Title: ATL2 (Atlastin GTPase 2), Gallus gallus [A0A3Q3ANR7]

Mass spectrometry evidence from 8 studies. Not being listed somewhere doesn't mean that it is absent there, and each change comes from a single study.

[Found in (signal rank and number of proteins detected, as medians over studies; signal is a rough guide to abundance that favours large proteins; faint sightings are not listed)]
* DT40 cells: no. 1400 of 5100 (2 studies)
* bursa of Fabricius (Gallus gallus with Reticuloendotheliosis virus): no. 1700 of 5600 (1 study)
* chondrogenic micromass culture: no. 2100 of 5900 (1 study)
* liver: no. 2100 of 5300 (1 study)
* midbrain: no. 2600 of 5800 (1 study)
* brain: no. 3000 of 6300 (1 study)

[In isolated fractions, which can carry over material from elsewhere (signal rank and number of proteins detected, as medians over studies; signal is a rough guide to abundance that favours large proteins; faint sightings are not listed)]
* pectoralis major muscle, sarcoplasmic reticulum: no. 320 of 1700 (1 study)